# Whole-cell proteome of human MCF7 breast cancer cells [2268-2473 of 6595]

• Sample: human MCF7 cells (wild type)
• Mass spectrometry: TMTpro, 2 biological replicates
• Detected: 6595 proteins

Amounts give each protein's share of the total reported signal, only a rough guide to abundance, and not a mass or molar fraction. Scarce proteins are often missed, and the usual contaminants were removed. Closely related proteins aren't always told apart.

| gene | amount (%) |
| --- | --- |
| PIK3R4 | 0.011 |
| FHIP2A | 0.011 |
| ARVCF | 0.011 |
| NCBP3 | 0.011 |
| RFC4 | 0.011 |
| KDM5B | 0.011 |
| PARD3 | 0.011 |
| TRIM3 | 0.011 |
| MMS22L | 0.011 |
| LSM4 | 0.011 |
| UBQLN2 | 0.011 |
| PIP4K2C | 0.011 |
| WASF2 | 0.011 |
| GDAP1 | 0.011 |
| RAB3D | 0.011 |
| NT5C | 0.011 |
| DDX56 | 0.011 |
| SMG8 | 0.011 |
| RAB13 | 0.011 |
| NEDD8 | 0.011 |
| TXNDC12 | 0.011 |
| MAPK14 | 0.011 |
| DEPTOR | 0.011 |
| IPO8 | 0.011 |
| CA12 | 0.011 |
| NACC1 | 0.011 |
| ITGA6 | 0.011 |
| GORASP2 | 0.011 |
| AGK | 0.011 |
| ARMC8 | 0.011 |
| MFN1 | 0.011 |
| ATF7IP | 0.011 |
| INPP1 | 0.011 |
| SH3BP4 | 0.011 |
| POLR2C | 0.011 |
| PHF5A | 0.011 |
| RHEB | 0.011 |
| PPFIBP1 | 0.011 |
| YES1 | 0.011 |
| ANAPC4 | 0.011 |
| LSM2 | 0.011 |
| NIPSNAP2 | 0.011 |
| IAH1 | 0.011 |
| GET4 | 0.011 |
| ABCG2 | 0.011 |
| AUP1 | 0.011 |
| MTHFD2 | 0.011 |
| GPS1 | 0.011 |
| RFC2 | 0.011 |
| RPS15 | 0.011 |
| GTF3C3 | 0.011 |
| NDUFA6 | 0.011 |
| RSBN1L | 0.011 |
| TEX264 | 0.011 |
| FTO | 0.011 |
| PLCB4 | 0.011 |
| IWS1 | 0.011 |
| ENO2 | 0.011 |
| TOX4 | 0.011 |
| MIOS | 0.011 |
| PAFAH1B2 | 0.011 |
| CFDP1 | 0.011 |
| CPD | 0.011 |
| EDC3 | 0.011 |
| PPIL2 | 0.011 |
| TMEM192 | 0.011 |
| INTS13 | 0.011 |
| NUP85 | 0.011 |
| RBM10 | 0.011 |
| NRBP1 | 0.011 |
| DPF2 | 0.011 |
| DENND10 | 0.011 |
| NCEH1 | 0.011 |
| TBC1D10B | 0.011 |
| ENOSF1 | 0.011 |
| TCAF1 | 0.011 |
| U2AF1 | 0.011 |
| MRPL58 | 0.011 |
| TASOR2 | 0.011 |
| CLPTM1 | 0.011 |
| GADD45GIP1 | 0.011 |
| PSMD9 | 0.011 |
| MED14 | 0.011 |
| EIF2B5 | 0.011 |
| CNOT10 | 0.011 |
| RAB5B | 0.011 |
| PDZK1 | 0.011 |
| REL | 0.011 |
| DTWD1 | 0.011 |
| KMT2A | 0.011 |
| BCKDHB | 0.011 |
| MOB4 | 0.011 |
| MIF | 0.011 |
| CNOT3 | 0.011 |
| SRSF5 | 0.011 |
| SARS2 | 0.011 |
| EMC8 | 0.011 |
| FAM114A2 | 0.011 |
| IPO11 | 0.011 |
| FAF2 | 0.011 |
| NME2 | 0.011 |
| ANKRD50 | 0.011 |
| HSCB | 0.011 |
| CLTA | 0.011 |
| TLK2 | 0.011 |
| MKRN2 | 0.011 |
| BCL9L | 0.011 |
| NSUN5 | 0.011 |
| TMT1A | 0.011 |
| PTGR2 | 0.011 |
| PCM1 | 0.011 |
| COMMD3 | 0.011 |
| ILKAP | 0.011 |
| H3C15 | 0.011 |
| SLC6A6 | 0.011 |
| HSPA2 | 0.011 |
| PPCS | 0.011 |
| GNL3L | 0.011 |
| PDPR | 0.011 |
| FLAD1 | 0.011 |
| WDR77 | 0.011 |
| CARM1 | 0.011 |
| PPP1R2 | 0.011 |
| DIABLO | 0.011 |
| MRPL16 | 0.011 |
| MTMR14 | 0.011 |
| H2AC21 | 0.011 |
| CIAO1 | 0.011 |
| CARHSP1 | 0.011 |
| HERC1 | 0.011 |
| EPHA3 | 0.011 |
| PPP6R1 | 0.011 |
| DIMT1 | 0.011 |
| ABCB7 | 0.011 |
| DDR1 | 0.011 |
| DCAF1 | 0.011 |
| HARS2 | 0.011 |
| DPAGT1 | 0.011 |
| PCNP | 0.011 |
| GSK3B | 0.011 |
| UBR2 | 0.011 |
| LARS2 | 0.011 |
| CSTB | 0.011 |
| BCCIP | 0.011 |
| PHIP | 0.011 |
| TFIP11 | 0.011 |
| CALCOCO2 | 0.011 |
| TXLNG | 0.011 |
| MVD | 0.011 |
| MAD2L1 | 0.011 |
| AGO2 | 0.011 |
| PPAN | 0.011 |
| CPPED1 | 0.011 |
| GREB1 | 0.011 |
| ABHD11 | 0.011 |
| POLR1C | 0.011 |
| RDH11 | 0.011 |
| ERAL1 | 0.011 |
| IDH3G | 0.011 |
| EMC2 | 0.011 |
| NCLN | 0.011 |
| STX16 | 0.011 |
| DCK | 0.011 |
| TRAPPC8 | 0.011 |
| PLEKHA5 | 0.011 |
| ACADS | 0.011 |
| PFDN1 | 0.011 |
| CBX8 | 0.011 |
| HELZ | 0.011 |
| GIGYF2 | 0.011 |
| COBLL1 | 0.011 |
| SWAP70 | 0.011 |
| INTS10 | 0.011 |
| RPP40 | 0.011 |
| UBE2C | 0.01 |
| NEDD1 | 0.01 |
| EVPL | 0.01 |
| HSBP1 | 0.01 |
| RBM34 | 0.01 |
| TPM4 | 0.01 |
| TJP3 | 0.01 |
| RPRD1A | 0.01 |
| DCAF7 | 0.01 |
| STAG1 | 0.01 |
| GFRA1 | 0.01 |
| PAK1 | 0.01 |
| RANBP6 | 0.01 |
| OSBPL9 | 0.01 |
| TCEAL4 | 0.01 |
| HPS3 | 0.01 |
| RPS26 | 0.01 |
| GLG1 | 0.01 |
| IFT122 | 0.01 |
| NDRG3 | 0.01 |
| EIF2B2 | 0.01 |
| MRPS23 | 0.01 |
| ACTC1 | 0.01 |
| BOLA2 | 0.01 |
| RABGEF1 | 0.01 |
| ARPC5L | 0.01 |
| MRPS15 | 0.01 |
| GAN | 0.01 |
| ZNF598 | 0.01 |
| MGMT | 0.01 |
| YBX1 | 0.01 |
| PABPN1 | 0.01 |